# SF3B1, Splicing factor 3b subunit 1, Canis lupus

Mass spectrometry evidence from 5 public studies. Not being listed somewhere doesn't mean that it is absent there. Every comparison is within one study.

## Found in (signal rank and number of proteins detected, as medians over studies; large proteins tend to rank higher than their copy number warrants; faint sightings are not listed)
endothelial colony-forming cells; rank 940 of 7200 (1 study)
MDCK cells (Canis lupus familiaris with Influenza A virus); rank 520 of 1300 (1 study)
SI-6 cells (Canis lupus familiaris with Influenza A virus); rank 570 of 1300 (1 study)
mammary tumor; rank 880 of 2000 (1 study)

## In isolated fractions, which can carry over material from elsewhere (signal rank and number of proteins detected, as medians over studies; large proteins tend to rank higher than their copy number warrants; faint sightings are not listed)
dog uterine stromal cells, extracellular vesicles; rank 500 of 2200 (1 study)
ileum, mucus; rank 800 of 3100 (1 study)